Total cell proteome of human pancreatic ductal adenocarcinoma cell lines (rows 1–438 of 3506)

Whole-cell extracts were made from the human pancreatic ductal adenocarcinoma lines CFPAC-1, HPAF-II, SU.86.86, Panc 03.27, MIA PaCa-2 and PANC-1, grown in medium with dialyzed fetal bovine serum. The extracts were solubilized in octyl-glucoside detergent and separated by reversed-phase chromatography at the intact-protein level. The fractions were then digested with trypsin and analysed by LC-MS/MS, with abundance estimated from spectral counts. This whole-cell reference sits alongside matched cell-surface, secreted and nuclear proteomes from the same lines, in a study of tumour antigens carried on exosomes.

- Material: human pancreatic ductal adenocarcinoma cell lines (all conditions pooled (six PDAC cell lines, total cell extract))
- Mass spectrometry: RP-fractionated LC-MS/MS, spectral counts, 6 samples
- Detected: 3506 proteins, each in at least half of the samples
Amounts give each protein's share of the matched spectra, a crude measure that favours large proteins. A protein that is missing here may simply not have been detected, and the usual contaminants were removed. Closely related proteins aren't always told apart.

1. ENO1 [P06733]; 3%
2. ACTB [P60709]; 2.4%
3. AHNAK [Q09666]; 2.3%
4. HSPD1 [P10809]; 1.6%
5. GAPDH [P04406]; 1.4%
6. FLNB [O75369]; 1.2%
7. PKM [P14618]; 1.2%
8. CFL1 [P23528]; 1.1%
9. ALDOA [P04075]; 0.94%
10. CALR [P27797]; 0.82%
11. FLNA [P21333]; 0.78%
12. MYH9 [P35579]; 0.77%
13. PFN1 [P07737]; 0.75%
14. ACTN4 [O43707]; 0.7%
15. HSPA8 [P11142]; 0.66%
16. EEF1A2 [Q05639]; 0.64%
17. EEF2 [P13639]; 0.62%
18. ANXA2 [P07355]; 0.62%
19. ACTA2 [P62736]; 0.56%
20. TGM2 [P21980]; 0.55%
21. PPIA [P62937]; 0.55%
22. EZR [P15311]; 0.54%
23. PGK1 [P00558]; 0.53%
24. HSP90AA1 [P07900]; 0.53%
25. S100A11 [P31949]; 0.52%
26. HSPA5 [P11021]; 0.49%
27. ANXA1 [P04083]; 0.47%
28. HSP90AB1 [P08238]; 0.46%
29. PRDX1 [Q06830]; 0.46%
30. TXN [P10599]; 0.46%
31. HSPA9 [P38646]; 0.44%
32. LGALS1 [P09382]; 0.43%
33. GSTP1 [P09211]; 0.43%
34. TPI1 [P60174]; 0.4%
35. NCL [P19338]; 0.39%
36. HSPA1A [P0DMV8]; 0.38%
37. TUBB [P07437]; 0.35%
38. FASN [P49327]; 0.35%
39. PDIA4 [P13667]; 0.34%
40. UBA1 [P22314]; 0.33%
41. ACTN1 [P12814]; 0.33%
42. HNRNPK [P61978]; 0.32%
43. VCL [P18206]; 0.32%
44. S100A6 [P06703]; 0.32%
45. HSP90B1 [P14625]; 0.31%
46. ANXA5 [P08758]; 0.3%
47. PDIA3 [P30101]; 0.3%
48. KRT18 [P05783]; 0.3%
49. AGR2 [O95994]; 0.29%, seen in 5 of 6
50. GANAB [Q14697]; 0.29%
51. PRDX5 [P30044]; 0.28%
52. TUBB4B [P68371]; 0.27%
53. C3 [P01024]; 0.27%
54. KRT8 [P05787]; 0.27%
55. NME2 [P22392]; 0.26%
56. CANX [P27824]; 0.26%
57. TKT [P29401]; 0.25%
58. VCP [P55072]; 0.25%
59. LDHB [P07195]; 0.24%
60. PARK7 [Q99497]; 0.24%
61. PPA1 [Q15181]; 0.24%
62. YWHAE [P62258]; 0.24%
63. EEF1G [P26641]; 0.24%
64. P4HB [P07237]; 0.24%
65. LDHA [P00338]; 0.24%
66. GSN [P06396]; 0.24%
67. HSPA4 [P34932]; 0.23%
68. ITGA2 [P17301]; 0.22%
69. CCT2 [P78371]; 0.21%
70. PRDX6 [P30041]; 0.21%
71. RPS12 [P25398]; 0.2%
72. LGALS3BP [Q08380]; 0.2%
73. CTSD [P07339]; 0.2%
74. NPM1 [P06748]; 0.2%
75. CLIC1 [O00299]; 0.2%
76. CAPNS1 [P04632]; 0.19%
77. IQGAP1 [P46940]; 0.19%
78. STIP1 [P31948]; 0.19%
79. PGAM1 [P18669]; 0.19%
80. AHCY [P23526]; 0.19%
81. MSN [P26038]; 0.19%
82. TUBA1B [P68363]; 0.18%
83. MYOF [Q9NZM1]; 0.18%
84. AHNAK2 [Q8IVF2]; 0.18%
85. HSPB1 [P04792]; 0.18%, seen in 5 of 6
86. NME1 [P15531]; 0.18%
87. PTGES3 [Q15185]; 0.18%
88. KRT19 [P08727]; 0.18%
89. GPI [P06744]; 0.18%
90. ALDH1A3 [P47895]; 0.18%
91. YWHAB [P31946]; 0.18%
92. HNRNPC [P07910]; 0.18%
93. MYL6 [P60660]; 0.18%
94. ATP5F1B [P06576]; 0.18%
95. MVP [Q14764]; 0.17%
96. FKBP4 [Q02790]; 0.17%
97. MDH2 [P40926]; 0.17%
98. RNH1 [P13489]; 0.17%
99. MIF [P14174]; 0.17%
100. ANXA4 [P09525]; 0.17%
101. YWHAQ [P27348]; 0.17%
102. RTN4 [Q9NQC3]; 0.16%
103. POTEE [Q6S8J3]; 0.16%, seen in 4 of 6
104. PGD [P52209]; 0.16%
105. ANXA3 [P12429]; 0.16%
106. CAP1 [Q01518]; 0.16%
107. HNRNPL [P14866]; 0.16%
108. ECHS1 [P30084]; 0.16%
109. ARF3 [P61204]; 0.16%
110. RAN [P62826]; 0.16%
111. CTTN [Q14247]; 0.16%
112. ITGB1 [P05556]; 0.16%
113. PSME2 [Q9UL46]; 0.16%
114. PDIA6 [Q15084]; 0.15%
115. HNRNPU [Q00839]; 0.15%
116. SSB [P05455]; 0.15%
117. CAPN1 [P07384]; 0.15%
118. EIF4G1 [Q04637]; 0.15%
119. CAST [A0A0C4DGB5]; 0.15%
120. LMNA [P02545]; 0.15%
121. ARHGDIA [P52565]; 0.15%
122. HYOU1 [Q9Y4L1]; 0.15%
123. VDAC1 [P21796]; 0.15%
124. WARS1 [P23381]; 0.14%
125. CTNNA1 [P35221]; 0.14%
126. SERPINB6 [P35237]; 0.14%
127. CKAP4 [Q07065]; 0.14%
128. ESD [P10768]; 0.14%
129. KTN1 [Q86UP2]; 0.14%
130. TALDO1 [P37837]; 0.14%
131. LGALS3 [P17931]; 0.14%
132. HNRNPA1 [P09651]; 0.13%
133. ENO2 [P09104]; 0.13%, seen in 5 of 6
134. CCT5 [P48643]; 0.13%
135. GDI2 [P50395]; 0.13%
136. XRCC5 [P13010]; 0.13%
137. ITGAV [P06756]; 0.13%
138. PCNA [P12004]; 0.13%
139. PPIB [P23284]; 0.13%
140. YWHAG [P61981]; 0.13%
141. PDLIM1 [O00151]; 0.13%
142. SFN [P31947]; 0.12%
143. ECH1 [Q13011]; 0.12%
144. ERO1A [Q96HE7]; 0.12%
145. EEF1B2 [P24534]; 0.12%
146. TAGLN2 [P37802]; 0.12%
147. ACTBL2 [Q562R1]; 0.12%
148. TFRC [P02786]; 0.12%
149. PYGB [P11216]; 0.12%
150. RDX [P35241]; 0.12%
151. C1QBP [Q07021]; 0.12%
152. ITGB4 [P16144]; 0.12%
153. PTBP1 [P26599]; 0.12%
154. PRDX3 [P30048]; 0.12%
155. NQO1 [P15559]; 0.12%
156. EIF5A [P63241]; 0.12%
157. PPL [O60437]; 0.12%, seen in 5 of 6
158. PRDX2 [P32119]; 0.11%
159. LRPPRC [P42704]; 0.11%
160. CCT8 [P50990]; 0.11%
161. CSTB [P04080]; 0.11%
162. PNP [P00491]; 0.11%
163. COMT [P21964]; 0.11%
164. VIM [P08670]; 0.11%, seen in 5 of 6
165. SERPINB1 [P30740]; 0.11%
166. CTSB [P07858]; 0.11%
167. ARF4 [P18085]; 0.11%
168. CBX3 [Q13185]; 0.11%
169. RPSA [P08865]; 0.11%
170. PSME1 [Q06323]; 0.11%
171. AK2 [P54819]; 0.11%
172. ANP32A [P39687]; 0.11%
173. KRT7 [P08729]; 0.11%, seen in 5 of 6
174. PSMA5 [P28066]; 0.11%
175. PSMB4 [P28070]; 0.1%
176. CNDP2 [Q96KP4]; 0.1%
177. TLN1 [Q9Y490]; 0.1%
178. FSCN1 [Q16658]; 0.1%
179. EEF1A1 [P68104]; 0.1%, seen in 4 of 6
180. RPN1 [P04843]; 0.1%
181. WDR1 [O75083]; 0.1%
182. HADHA [P40939]; 0.1%
183. RNPEP [Q9H4A4]; 0.1%
184. HMGB1 [P09429]; 0.1%
185. MTHFD1 [P11586]; 0.1%
186. ESYT1 [Q9BSJ8]; 0.099%
187. DSTN [P60981]; 0.099%
188. NAPRT [Q6XQN6]; 0.099%
189. TXNDC17 [Q9BRA2]; 0.099%
190. G6PD [P11413]; 0.097%
191. GARS1 [P41250]; 0.096%
192. HNRNPD [Q14103]; 0.096%
193. TUFM [P49411]; 0.096%
194. ACLY [P53396]; 0.095%
195. TCP1 [P17987]; 0.095%
196. DBNL [Q9UJU6]; 0.095%
197. TXNRD1 [Q16881]; 0.094%
198. VARS1 [P26640]; 0.093%
199. NUMA1 [Q14980]; 0.093%
200. RPLP1 [P05386]; 0.093%
201. BLVRB [P30043]; 0.093%
202. HSPG2 [P98160]; 0.093%
203. ALDH1A1 [P00352]; 0.092%, seen in 4 of 6
204. TPT1 [P13693]; 0.092%
205. CAPN2 [P17655]; 0.092%
206. PRKCSH [P14314]; 0.091%
207. HINT1 [P49773]; 0.091%
208. XRCC6 [P12956]; 0.091%
209. CTSC [P53634]; 0.09%
210. PCBP1 [Q15365]; 0.09%
211. DSG2 [Q14126]; 0.089%
212. CD44 [P16070]; 0.089%
213. PLS1 [Q14651]; 0.089%
214. PEBP1 [P30086]; 0.088%
215. CCT6A [P40227]; 0.088%
216. ISG15 [P05161]; 0.087%
217. ATIC [P31939]; 0.087%
218. FUBP1 [Q96AE4]; 0.087%
219. LRRFIP1 [Q32MZ4]; 0.086%
220. SF3B2 [Q13435]; 0.086%
221. KPNB1 [Q14974]; 0.086%
222. GOT1 [P17174]; 0.086%
223. PAICS [P22234]; 0.085%
224. SCRN1 [Q12765]; 0.085%
225. TPD52L2 [O43399]; 0.084%
226. ACAT2 [Q9BWD1]; 0.084%
227. SERPINH1 [P50454]; 0.084%
228. LMNB1 [P20700]; 0.083%
229. LETM1 [O95202]; 0.083%
230. HDGF [P51858]; 0.083%
231. RRBP1 [Q9P2E9]; 0.083%
232. HSD17B10 [Q99714]; 0.082%
233. FUS [P35637]; 0.082%
234. YWHAH [Q04917]; 0.082%
235. PLIN3 [O60664]; 0.082%
236. CALU [O43852]; 0.081%
237. LAP3 [P28838]; 0.081%
238. IMPDH2 [P12268]; 0.081%
239. EEF1D [P29692]; 0.081%
240. RPS27A [P62979]; 0.081%
241. PSAP [P07602]; 0.081%
242. SPTAN1 [Q13813]; 0.08%
243. DPP3 [Q9NY33]; 0.08%
244. ALDH7A1 [P49419]; 0.08%
245. RPLP2 [P05387]; 0.08%
246. TGFBI [Q15582]; 0.079%
247. MDH1 [P40925]; 0.079%
248. FH [P07954]; 0.078%
249. TPM3 [P06753]; 0.077%
250. MTPN [P58546]; 0.077%
251. EPRS1 [P07814]; 0.076%
252. CAPG [P40121]; 0.076%
253. CDC42 [P60953]; 0.074%
254. HEXA [P06865]; 0.073%
255. HNRNPAB [Q99729]; 0.073%
256. APEX1 [P27695]; 0.073%
257. ALDH2 [P05091]; 0.072%
258. AARS1 [P49588]; 0.072%
259. CAPZB [P47756]; 0.072%
260. HLA-A [P04439]; 0.072%
261. CCT3 [P49368]; 0.072%
262. G3BP1 [Q13283]; 0.071%
263. ACADVL [P49748]; 0.071%
264. RPLP0 [P05388]; 0.071%
265. PPP2R1A [P30153]; 0.071%
266. KHSRP [Q92945]; 0.07%
267. DDX39B [Q13838]; 0.07%
268. CORO1B [Q9BR76]; 0.07%
269. CDH17 [Q12864]; 0.07%, seen in 4 of 6
270. MAP4 [E7EVA0]; 0.07%
271. SPTBN1 [Q01082]; 0.069%
272. CBR1 [P16152]; 0.069%
273. TPR [P12270]; 0.069%
274. CBX1 [P83916]; 0.069%
275. IDH1 [O75874]; 0.068%
276. UGDH [O60701]; 0.068%
277. RBBP4 [Q09028]; 0.068%
278. SF3B1 [O75533]; 0.068%
279. NT5E [P21589]; 0.068%
280. HPRT1 [P00492]; 0.068%
281. EIF4B [P23588]; 0.068%
282. RPS3 [P23396]; 0.068%
283. RCN1 [Q15293]; 0.068%
284. CCT4 [P50991]; 0.067%
285. UGGT1 [Q9NYU2]; 0.067%
286. ETFA [P13804]; 0.067%
287. HNRNPA3 [P51991]; 0.067%
288. PLS3 [P13797]; 0.067%
289. LASP1 [Q14847]; 0.067%
290. RANBP1 [P43487]; 0.067%
291. FKBP3 [Q00688]; 0.066%
292. ANXA6 [P08133]; 0.066%
293. HNRNPF [P52597]; 0.065%
294. HLA-B [P01889]; 0.065%
295. GOT2 [P00505]; 0.065%
296. EPHA2 [P29317]; 0.065%
297. ANXA11 [P50995]; 0.064%
298. MX1 [P20591]; 0.064%, seen in 5 of 6
299. SET [Q01105]; 0.064%
300. TUBA3C [Q13748]; 0.064%
301. RPL23A [P62750]; 0.064%
302. APRT [P07741]; 0.063%
303. ACO2 [Q99798]; 0.063%
304. CD2AP [Q9Y5K6]; 0.063%
305. EVPL [Q92817]; 0.063%
306. ZYX [Q15942]; 0.063%
307. SLC3A2 [P08195]; 0.062%
308. GLRX3 [O76003]; 0.062%
309. CS [O75390]; 0.062%
310. EIF4A1 [P60842]; 0.062%
311. PPA2 [Q9H2U2]; 0.062%
312. HNRNPUL2 [Q1KMD3]; 0.062%
313. EEA1 [Q15075]; 0.061%
314. ILF2 [Q12905]; 0.061%
315. SSBP1 [Q04837]; 0.061%
316. MAPRE1 [Q15691]; 0.061%
317. PSMA2 [P25787]; 0.06%
318. BCAP31 [P51572]; 0.06%
319. CYCS [P99999]; 0.06%
320. TPM4 [P67936]; 0.06%
321. PXN [P49023]; 0.059%
322. PFAS [O15067]; 0.059%
323. USP5 [P45974]; 0.059%
324. RPL17 [P18621]; 0.059%
325. SKP1 [P63208]; 0.059%
326. ANXA7 [P20073]; 0.058%
327. HSPH1 [Q92598]; 0.058%
328. NASP [P49321]; 0.058%
329. RPL6 [Q02878]; 0.058%
330. ERP29 [P30040]; 0.058%
331. SYNCRIP [O60506]; 0.058%
332. VDAC2 [P45880]; 0.058%
333. GLO1 [Q04760]; 0.057%
334. GSS [P48637]; 0.057%
335. FKBP2 [P26885]; 0.057%
336. APEH [P13798]; 0.057%
337. IRF2BP2 [Q7Z5L9]; 0.057%
338. NACA [E9PAV3]; 0.057%
339. PLEC [Q15149]; 0.056%
340. LPP [Q93052]; 0.056%
341. FDPS [P14324]; 0.055%
342. CD109 [Q6YHK3]; 0.055%
343. PAK2 [Q13177]; 0.055%
344. DIABLO [Q9NR28]; 0.054%
345. SCP2 [P22307]; 0.054%
346. SEPTIN9 [Q9UHD8]; 0.054%
347. EIF4H [Q15056]; 0.054%
348. FABP5 [Q01469]; 0.054%
349. MATR3 [A8MXP9]; 0.054%
350. CACYBP [Q9HB71]; 0.054%
351. ACAT1 [P24752]; 0.054%
352. ATOX1 [O00244]; 0.053%
353. COTL1 [Q14019]; 0.053%
354. RAB7A [P51149]; 0.053%
355. INF2 [Q27J81]; 0.053%
356. ARPC1B [O15143]; 0.053%
357. VASP [P50552]; 0.053%
358. SERPINB5 [P36952]; 0.053%, seen in 5 of 6
359. DBI [P07108]; 0.053%
360. DLST [P36957]; 0.053%
361. STAT1 [P42224]; 0.053%
362. GSTM3 [P21266]; 0.053%
363. PICALM [Q13492]; 0.052%
364. HNRNPA2B1 [P22626]; 0.052%
365. PSMC3 [R4GNH3]; 0.052%
366. RAB1A [P62820]; 0.051%
367. FAM3C [Q92520]; 0.051%
368. NPEPPS [P55786]; 0.05%
369. GDI1 [P31150]; 0.05%
370. HIBADH [P31937]; 0.05%
371. PABPC1 [P11940]; 0.05%
372. NAMPT [P43490]; 0.049%
373. PRDX4 [Q13162]; 0.049%
374. INPP4B [O15327]; 0.049%
375. NME2P1 [O60361]; 0.049%, seen in 5 of 6
376. SF3A1 [Q15459]; 0.049%
377. SOD1 [P00441]; 0.048%
378. MYH10 [P35580]; 0.048%
379. EHD1 [Q9H4M9]; 0.048%
380. RAB11B [Q15907]; 0.048%
381. PCMT1 [P22061]; 0.048%
382. CAPRIN1 [Q14444]; 0.048%
383. GAA [P10253]; 0.048%, seen in 5 of 6
384. GDA [Q9Y2T3]; 0.048%, seen in 4 of 6
385. NUTF2 [P61970]; 0.048%
386. ITGA6 [P23229]; 0.048%
387. HNRNPDL [O14979]; 0.048%
388. CLIP2 [Q9UDT6]; 0.048%, seen in 5 of 6
389. TRAP1 [Q12931]; 0.047%
390. PSMD2 [Q13200]; 0.047%, seen in 5 of 6
391. ARHGDIB [P52566]; 0.047%, seen in 4 of 6
392. SH3KBP1 [Q96B97]; 0.047%
393. RAB21 [Q9UL25]; 0.047%
394. RPS4X [P62701]; 0.047%
395. CDC37 [Q16543]; 0.047%
396. CYB5B [O43169]; 0.047%
397. CLIP1 [P30622]; 0.047%
398. ST13 [P50502]; 0.046%
399. RHOC [P08134]; 0.046%
400. ILF3 [Q12906]; 0.046%
401. PDXK [O00764]; 0.046%
402. TNKS1BP1 [Q9C0C2]; 0.046%
403. RPL9 [P32969]; 0.045%
404. RPS15 [P62841]; 0.045%
405. RPL7 [P18124]; 0.045%
406. LIMA1 [Q9UHB6]; 0.045%
407. TYMP [P19971]; 0.045%, seen in 5 of 6
408. NSUN2 [Q08J23]; 0.045%
409. UBB [P0CG47]; 0.045%
410. RPL5 [P46777]; 0.045%
411. HSD17B4 [P51659]; 0.045%
412. ATP5F1A [P25705]; 0.045%
413. ANXA2P2 [A6NMY6]; 0.044%
414. RPL4 [P36578]; 0.044%
415. PSMB8 [P28062]; 0.044%, seen in 5 of 6
416. LCP1 [P13796]; 0.044%, seen in 5 of 6
417. TBCA [O75347]; 0.044%
418. TPM2 [P07951]; 0.044%
419. CRKL [P46109]; 0.044%
420. TMSB10 [P63313]; 0.044%
421. NT5C2 [P49902]; 0.044%
422. BTF3 [P20290]; 0.044%
423. UBXN1 [Q04323]; 0.043%
424. DHX9 [Q08211]; 0.043%
425. PPP1CC [P36873]; 0.043%
426. RPL3 [P39023]; 0.043%
427. GLUD1 [P00367]; 0.043%
428. SND1 [Q7KZF4]; 0.043%
429. ABRACL [Q9P1F3]; 0.043%
430. TRIM28 [Q13263]; 0.043%
431. PSMD1 [Q99460]; 0.043%
432. HLA-C [P10321]; 0.043%
433. LCN2 [P80188]; 0.042%, seen in 5 of 6
434. PGM1 [P36871]; 0.042%
435. EIF4A3 [P38919]; 0.042%
436. THBS1 [P07996]; 0.042%
437. SAE1 [Q9UBE0]; 0.042%
438. CDV3 [Q9UKY7]; 0.042%

Glycolytic enzymes (ENO1, GAPDH, PKM, ALDOA, PGK1, TPI1) and chaperones (HSPD1, HSPA8, HSP90AA1, HSPA5, CALR) dominate the top of the list, as expected for cultured carcinoma cells. KRT18 and the mucus-associated protein AGR2 point to the ductal epithelial origin of these lines.